**PP_1146, Lipoprotein, Pseudomonas putida**

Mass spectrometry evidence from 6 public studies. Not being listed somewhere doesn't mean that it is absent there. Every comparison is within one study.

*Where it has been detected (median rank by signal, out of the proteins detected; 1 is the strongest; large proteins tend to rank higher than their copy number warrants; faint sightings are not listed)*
cultured cells  no. 1300 of 2100 (5 studies, 880 to 2500)

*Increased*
Pseudomonas putida KT2440 wild-type strain cultures; acetate vs glucose as carbon source: 4.5× (n=3)
Pseudomonas putida KT2440 wild-type strain cultures; glucose with acetate vs glucose alone: 3.8× (n=3)
Pseudomonas putida KT2440 CRISPRi strains engineered for isoprenol production; CRISPRi PP_0812+PP_0815+PP_4189 vs control strain: 1.8× (n=3)
Pseudomonas putida KT2440 CRISPRi strains engineered for isoprenol production; CRISPRi PP_0813+PP_0814+PP_0815 vs control strain: 2.3× (n=3)

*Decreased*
Pseudomonas putida KT2440 CRISPRi strains engineered for isoprenol production; CRISPRi PP_0368+PP_0751+PP_4189 vs control strain: quantified only in control (n=3)